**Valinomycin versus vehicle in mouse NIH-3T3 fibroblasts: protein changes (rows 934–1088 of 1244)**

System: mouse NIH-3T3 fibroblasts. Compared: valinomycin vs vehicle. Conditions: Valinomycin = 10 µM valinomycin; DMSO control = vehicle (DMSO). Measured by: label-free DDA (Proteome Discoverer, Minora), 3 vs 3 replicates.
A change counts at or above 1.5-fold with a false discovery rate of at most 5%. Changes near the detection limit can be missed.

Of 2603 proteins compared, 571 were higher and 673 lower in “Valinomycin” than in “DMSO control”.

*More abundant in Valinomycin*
{"Gene": "Pla2g4a", "Name": "Cytosolic phospholipase A2", "Fold change": "1.7-fold"}
{"Gene": "Ube2k", "Name": "Ubiquitin-conjugating enzyme E2 K", "Fold change": "1.7-fold"}
{"Gene": "Rbms1", "Name": "RNA-binding motif, single-stranded-interacting protein 1", "Fold change": "1.7-fold"}
{"Gene": "Tpr", "Name": "Nucleoprotein TPR", "Fold change": "1.7-fold"}
{"Gene": "Fam136a", "Name": "Protein FAM136A", "Fold change": "1.7-fold"}
{"Gene": "Vps37b", "Name": "Vacuolar protein sorting-associated protein 37B", "Fold change": "1.7-fold"}
{"Gene": "Srsf7", "Name": "Serine/arginine-rich splicing factor 7", "Fold change": "1.7-fold"}
{"Gene": "Cdv3", "Name": "Protein CDV3", "Fold change": "1.7-fold"}
{"Gene": "Pno1", "Name": "RNA-binding protein PNO1", "Fold change": "1.7-fold"}
{"Gene": "Nmt2", "Name": "Glycylpeptide N-tetradecanoyltransferase 2", "Fold change": "1.7-fold"}
{"Gene": "Rars1", "Name": "Arginine--tRNA ligase, cytoplasmic", "Fold change": "1.7-fold"}
{"Gene": "Klc2", "Name": "Kinesin light chain 2", "Fold change": "1.7-fold"}
{"Gene": "Nup35", "Name": "Nucleoporin NUP35", "Fold change": "1.7-fold"}
{"Gene": "Cryz", "Name": "Quinone oxidoreductase", "Fold change": "1.7-fold"}
{"Gene": "Eef1b", "Name": "Elongation factor 1-beta", "Fold change": "1.7-fold"}
{"Gene": "Rpl22", "Name": "Large ribosomal subunit protein eL22", "Fold change": "1.7-fold"}
{"Gene": "Eef1d", "Name": "Elongation factor 1-delta", "Fold change": "1.7-fold"}
{"Gene": "Macroh2a1", "Name": "Core histone macro-H2A.1", "Fold change": "1.7-fold"}
{"Gene": "Adat3", "Name": "Probable inactive tRNA-specific adenosine deaminase-like protein 3", "Fold change": "1.7-fold"}
{"Gene": "Calcoco1", "Name": "Calcium-binding and coiled-coil domain-containing protein 1", "Fold change": "1.7-fold"}
{"Gene": "Hnrnpab", "Name": "Heterogeneous nuclear ribonucleoprotein A/B", "Fold change": "1.7-fold"}
{"Gene": "Rpa1", "Name": "Replication protein A 70 kDa DNA-binding subunit", "Fold change": "1.7-fold"}
{"Gene": "Ncl", "Name": "Nucleolin", "Fold change": "1.7-fold"}
{"Gene": "Lrrfip1", "Name": "Leucine-rich repeat flightless-interacting protein 1", "Fold change": "1.7-fold"}
{"Gene": "Znf622", "Name": "Cytoplasmic 60S subunit biogenesis factor ZNF622", "Fold change": "1.7-fold"}
{"Gene": "Pdap1", "Name": "28 kDa heat- and acid-stable phosphoprotein", "Fold change": "1.7-fold"}
{"Gene": "Smarca4", "Name": "SWI/SNF-related matrix-associated actin-dependent regulator of chromatin subfamily A member 4", "Fold change": "1.7-fold"}
{"Gene": "Fus", "Name": "RNA-binding protein FUS", "Fold change": "1.7-fold"}
{"Gene": "Col9a2", "Name": "Collagen alpha-2(IX) chain", "Fold change": "1.6-fold"}
{"Gene": "Necap1", "Name": "Adaptin ear-binding coat-associated protein 1", "Fold change": "1.6-fold"}
{"Gene": "Sumf2", "Name": "Inactive C-alpha-formylglycine-generating enzyme 2", "Fold change": "1.6-fold"}
{"Gene": "Larp1", "Name": "La-related protein 1", "Fold change": "1.6-fold"}
{"Gene": "Rbpms", "Name": "RNA-binding protein with multiple splicing", "Fold change": "1.6-fold"}
{"Gene": "Ptrh2", "Name": "Peptidyl-tRNA hydrolase 2, mitochondrial", "Fold change": "1.6-fold"}
{"Gene": "Ranbp1", "Name": "Ran-specific GTPase-activating protein", "Fold change": "1.6-fold"}
{"Gene": "Nup50", "Name": "Nuclear pore complex protein Nup50", "Fold change": "1.6-fold"}
{"Gene": "Tut1", "Name": "Speckle targeted PIP5K1A-regulated poly(A) polymerase", "Fold change": "1.6-fold"}
{"Gene": "Hdgf", "Name": "Hepatoma-derived growth factor", "Fold change": "1.6-fold"}
{"Gene": "Ccdc88a", "Name": "Girdin", "Fold change": "1.6-fold"}
{"Gene": "Igf2bp2", "Name": "Insulin-like growth factor 2 mRNA-binding protein 2", "Fold change": "1.6-fold"}
{"Gene": "Mfap1b", "Name": "Microfibrillar-associated protein 1B", "Fold change": "1.6-fold"}
{"Gene": "Ccdc91", "Name": "Coiled-coil domain-containing protein 91", "Fold change": "1.6-fold"}
{"Gene": "Srp9", "Name": "Signal recognition particle 9 kDa protein", "Fold change": "1.6-fold"}
{"Gene": "Hnrnpd", "Name": "Heterogeneous nuclear ribonucleoprotein D0", "Fold change": "1.6-fold"}
{"Gene": "Atxn2l", "Name": "Ataxin-2-like protein", "Fold change": "1.6-fold"}
{"Gene": "Tbca", "Name": "Tubulin-specific chaperone A", "Fold change": "1.6-fold"}
{"Gene": "Sympk", "Name": "Symplekin", "Fold change": "1.6-fold"}
{"Gene": "Ankrd17", "Name": "Ankyrin repeat domain-containing protein 17", "Fold change": "1.6-fold"}
{"Gene": "Pacsin2", "Name": "Protein kinase C and casein kinase substrate in neurons protein 2", "Fold change": "1.6-fold"}
{"Gene": "Cfl1", "Name": "Cofilin-1", "Fold change": "1.6-fold"}
{"Gene": "Nup98", "Name": "Nuclear pore complex protein Nup98-Nup96", "Fold change": "1.6-fold"}
{"Gene": "Kpna6", "Name": "Importin subunit alpha-7", "Fold change": "1.6-fold"}
{"Gene": "Impdh2", "Name": "Inosine-5'-monophosphate dehydrogenase 2", "Fold change": "1.6-fold"}
{"Gene": "Smndc1", "Name": "Survival of motor neuron-related-splicing factor 30", "Fold change": "1.6-fold"}
{"Gene": "Ube2v2", "Name": "Ubiquitin-conjugating enzyme E2 variant 2", "Fold change": "1.6-fold"}
{"Gene": "Eif4e", "Name": "Eukaryotic translation initiation factor 4E", "Fold change": "1.6-fold"}
{"Gene": "Cyrib", "Name": "CYFIP-related Rac1 interactor B", "Fold change": "1.6-fold"}
{"Gene": "Aprt", "Name": "Adenine phosphoribosyltransferase", "Fold change": "1.6-fold"}
{"Gene": "Mars1", "Name": "Methionine--tRNA ligase, cytoplasmic", "Fold change": "1.6-fold"}
{"Gene": "Rplp2", "Name": "Large ribosomal subunit protein P2", "Fold change": "1.6-fold"}
{"Gene": "Ptgs2", "Name": "Prostaglandin G/H synthase 2", "Fold change": "1.6-fold"}
{"Gene": "Aars1", "Name": "Alanine--tRNA ligase, cytoplasmic", "Fold change": "1.6-fold"}
{"Gene": "Set", "Name": "Protein SET", "Fold change": "1.6-fold"}
{"Gene": "Rpf2", "Name": "Ribosome production factor 2 homolog", "Fold change": "1.6-fold"}
{"Gene": "Pfdn6", "Name": "Prefoldin subunit 6", "Fold change": "1.6-fold"}
{"Gene": "Rps21", "Name": "Small ribosomal subunit protein eS21", "Fold change": "1.6-fold"}
{"Gene": "Crk", "Name": "Adapter molecule crk", "Fold change": "1.6-fold"}
{"Gene": "Esd", "Name": "S-formylglutathione hydrolase", "Fold change": "1.6-fold"}
{"Gene": "Psmd2", "Name": "26S proteasome non-ATPase regulatory subunit 2", "Fold change": "1.6-fold"}
{"Gene": "Ncapd2", "Name": "Condensin complex subunit 1", "Fold change": "1.5-fold"}
{"Gene": "Nsfl1c", "Name": "NSFL1 cofactor p47", "Fold change": "1.5-fold"}
{"Gene": "Arpc4", "Name": "Actin-related protein 2/3 complex subunit 4", "Fold change": "1.5-fold"}
{"Gene": "Sptlc1", "Name": "Serine palmitoyltransferase 1", "Fold change": "1.5-fold"}
{"Gene": "Fau", "Name": "Ubiquitin-like FUBI-ribosomal protein eS30 fusion protein", "Fold change": "1.5-fold"}
{"Gene": "Snrpe", "Name": "Small nuclear ribonucleoprotein E", "Fold change": "1.5-fold"}
{"Gene": "Fbl", "Name": "rRNA 2'-O-methyltransferase fibrillarin", "Fold change": "1.5-fold"}
{"Gene": "Mlkl", "Name": "Mixed lineage kinase domain-like protein", "Fold change": "1.5-fold"}

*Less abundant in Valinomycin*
{"Gene": "Cda", "Protein name": "Cytidine deaminase", "Fold change": "2.1-fold"}
{"Gene": "Mov10", "Protein name": "Putative helicase MOV-10", "Fold change": "2-fold"}
{"Gene": "Adam10", "Protein name": "Disintegrin and metalloproteinase domain-containing protein 10", "Fold change": "2-fold"}
{"Gene": "Rad21", "Protein name": "Double-strand-break repair protein rad21 homolog", "Fold change": "2-fold"}
{"Gene": "Ddx5", "Protein name": "Probable ATP-dependent RNA helicase DDX5", "Fold change": "2-fold"}
{"Gene": "Ank2", "Protein name": "Ankyrin-2", "Fold change": "2-fold"}
{"Gene": "Psmd1", "Protein name": "26S proteasome non-ATPase regulatory subunit 1", "Fold change": "2-fold"}
{"Gene": "Oat", "Protein name": "Ornithine aminotransferase, mitochondrial", "Fold change": "2-fold"}
{"Gene": "Med19", "Protein name": "Mediator of RNA polymerase II transcription subunit 19", "Fold change": "2-fold"}
{"Gene": "Mthfd2", "Protein name": "Bifunctional methylenetetrahydrofolate dehydrogenase/cyclohydrolase, mitochondrial", "Fold change": "2-fold"}
{"Gene": "Cox6b1", "Protein name": "Cytochrome c oxidase subunit 6B1", "Fold change": "2-fold"}
{"Gene": "Dnm1", "Protein name": "Dynamin-1", "Fold change": "2-fold"}
{"Gene": "H4c1", "Protein name": "Histone H4", "Fold change": "2-fold"}
{"Gene": "Hadh", "Protein name": "Hydroxyacyl-coenzyme A dehydrogenase, mitochondrial", "Fold change": "2-fold"}
{"Gene": "Abcf3", "Protein name": "ATP-binding cassette sub-family F member 3", "Fold change": "2-fold"}
{"Gene": "Diaph1", "Protein name": "Protein diaphanous homolog 1", "Fold change": "2-fold"}
{"Gene": "Nptn", "Protein name": "Neuroplastin", "Fold change": "2-fold"}
{"Gene": "Ppib", "Protein name": "Peptidyl-prolyl cis-trans isomerase B", "Fold change": "2-fold"}
{"Gene": "Ifi30", "Protein name": "Gamma-interferon-inducible lysosomal thiol reductase", "Fold change": "2-fold"}
{"Gene": "Sptan1", "Protein name": "Spectrin alpha chain, non-erythrocytic 1", "Fold change": "2-fold"}
{"Gene": "Dpysl2", "Protein name": "Dihydropyrimidinase-related protein 2", "Fold change": "2-fold"}
{"Gene": "Wdr46", "Protein name": "WD repeat-containing protein 46", "Fold change": "2-fold"}
{"Gene": "Ctsz", "Protein name": "Cathepsin Z", "Fold change": "2-fold"}
{"Gene": "Man2a1", "Protein name": "Alpha-mannosidase 2", "Fold change": "2-fold"}
{"Gene": "Exosc5", "Protein name": "Exosome complex component RRP46", "Fold change": "2-fold"}
{"Gene": "Cbx1", "Protein name": "Chromobox protein homolog 1", "Fold change": "2-fold"}
{"Gene": "Prkaa1", "Protein name": "5'-AMP-activated protein kinase catalytic subunit alpha-1", "Fold change": "2-fold"}
{"Gene": "Mtatp8", "Protein name": "ATP synthase F(0) complex subunit 8", "Fold change": "2-fold"}
{"Gene": "Nub1", "Protein name": "NEDD8 ultimate buster 1", "Fold change": "2-fold"}
{"Gene": "Cavin1", "Protein name": "Caveolae-associated protein 1", "Fold change": "1.9-fold"}
{"Gene": "Sae1", "Protein name": "SUMO-activating enzyme subunit 1", "Fold change": "1.9-fold"}
{"Gene": "Eif2b1", "Protein name": "Translation initiation factor eIF2B subunit alpha", "Fold change": "1.9-fold"}
{"Gene": "Uba2", "Protein name": "SUMO-activating enzyme subunit 2", "Fold change": "1.9-fold"}
{"Gene": "Aqp1", "Protein name": "Aquaporin-1", "Fold change": "1.9-fold"}
{"Gene": "Tkfc", "Protein name": "Triokinase/FMN cyclase", "Fold change": "1.9-fold"}
{"Gene": "Hmgb3", "Protein name": "High mobility group protein B3", "Fold change": "1.9-fold"}
{"Gene": "Ncoa5", "Protein name": "Nuclear receptor coactivator 5", "Fold change": "1.9-fold"}
{"Gene": "Cc2d1b", "Protein name": "Coiled-coil and C2 domain-containing protein 1B", "Fold change": "1.9-fold"}
{"Gene": "Prune1", "Protein name": "Exopolyphosphatase PRUNE1", "Fold change": "1.9-fold"}
{"Gene": "Gnl1", "Protein name": "Guanine nucleotide-binding protein-like 1", "Fold change": "1.9-fold"}
{"Gene": "Fn1", "Protein name": "Fibronectin", "Fold change": "1.9-fold"}
{"Gene": "Arhgap1", "Protein name": "Rho GTPase-activating protein 1", "Fold change": "1.9-fold"}
{"Gene": "Rps6ka5", "Protein name": "Ribosomal protein S6 kinase alpha-5", "Fold change": "1.9-fold"}
{"Gene": "Prkca", "Protein name": "Protein kinase C alpha type", "Fold change": "1.9-fold"}
{"Gene": "Huwe1", "Protein name": "E3 ubiquitin-protein ligase HUWE1", "Fold change": "1.9-fold"}
{"Gene": "Acat2", "Protein name": "Acetyl-CoA acetyltransferase, cytosolic", "Fold change": "1.9-fold"}
{"Gene": "Mrpl18", "Protein name": "Large ribosomal subunit protein uL18m", "Fold change": "1.9-fold"}
{"Gene": "Slc25a5", "Protein name": "ADP/ATP translocase 2", "Fold change": "1.9-fold"}
{"Gene": "Prpf31", "Protein name": "U4/U6 small nuclear ribonucleoprotein Prp31", "Fold change": "1.9-fold"}
{"Gene": "Rpl19", "Protein name": "Large ribosomal subunit protein eL19", "Fold change": "1.9-fold"}
{"Gene": "Gnas", "Protein name": "Guanine nucleotide-binding protein G(s) subunit alpha isoforms short", "Fold change": "1.9-fold"}
{"Gene": "Cpox", "Protein name": "Oxygen-dependent coproporphyrinogen-III oxidase, mitochondrial", "Fold change": "1.9-fold"}
{"Gene": "Cyc1", "Protein name": "Cytochrome c1, heme protein, mitochondrial", "Fold change": "1.9-fold"}
{"Gene": "Arhgap17", "Protein name": "Rho GTPase-activating protein 17", "Fold change": "1.9-fold"}
{"Gene": "Ptpn11", "Protein name": "Tyrosine-protein phosphatase non-receptor type 11", "Fold change": "1.9-fold"}
{"Gene": "Actr10", "Protein name": "Actin-related protein 10", "Fold change": "1.9-fold"}
{"Gene": "Ckap5", "Protein name": "Cytoskeleton-associated protein 5", "Fold change": "1.9-fold"}
{"Gene": "Lonp1", "Protein name": "Lon protease homolog, mitochondrial", "Fold change": "1.9-fold"}
{"Gene": "Dync1li2", "Protein name": "Cytoplasmic dynein 1 light intermediate chain 2", "Fold change": "1.9-fold"}
{"Gene": "Rpl35a", "Protein name": "Large ribosomal subunit protein eL33", "Fold change": "1.9-fold"}
{"Gene": "Strip1", "Protein name": "Striatin-interacting protein 1", "Fold change": "1.8-fold"}
{"Gene": "Acaca", "Protein name": "Acetyl-CoA carboxylase 1", "Fold change": "1.8-fold"}
{"Gene": "Atxn10", "Protein name": "Ataxin-10", "Fold change": "1.8-fold"}
{"Gene": "Hspa14", "Protein name": "Heat shock 70 kDa protein 14", "Fold change": "1.8-fold"}
{"Gene": "Plrg1", "Protein name": "Pleiotropic regulator 1", "Fold change": "1.8-fold"}
{"Gene": "Mavs", "Protein name": "Mitochondrial antiviral-signaling protein", "Fold change": "1.8-fold"}
{"Gene": "Gorasp2", "Protein name": "Golgi reassembly-stacking protein 2", "Fold change": "1.8-fold"}
{"Gene": "Hirip3", "Protein name": "HIRA-interacting protein 3", "Fold change": "1.8-fold"}
{"Gene": "Tufm", "Protein name": "Elongation factor Tu, mitochondrial", "Fold change": "1.8-fold"}
{"Gene": "Psip1", "Protein name": "PC4 and SFRS1-interacting protein", "Fold change": "1.8-fold"}
{"Gene": "Eftud2", "Protein name": "116 kDa U5 small nuclear ribonucleoprotein component", "Fold change": "1.8-fold"}
{"Gene": "Gmds", "Protein name": "GDP-mannose 4,6 dehydratase", "Fold change": "1.8-fold"}
{"Gene": "Hspg2", "Protein name": "Basement membrane-specific heparan sulfate proteoglycan core protein", "Fold change": "1.8-fold"}
{"Gene": "Uqcrc1", "Protein name": "Cytochrome b-c1 complex subunit 1, mitochondrial", "Fold change": "1.8-fold"}
{"Gene": "Hddc2", "Protein name": "5'-deoxynucleotidase HDDC2", "Fold change": "1.8-fold"}
{"Gene": "Ctnnbl1", "Protein name": "Beta-catenin-like protein 1", "Fold change": "1.8-fold"}
{"Gene": "Col6a1", "Protein name": "Collagen alpha-1(VI) chain", "Fold change": "1.8-fold"}
{"Gene": "Atp5f1e", "Protein name": "ATP synthase F(1) complex subunit epsilon, mitochondrial", "Fold change": "1.8-fold"}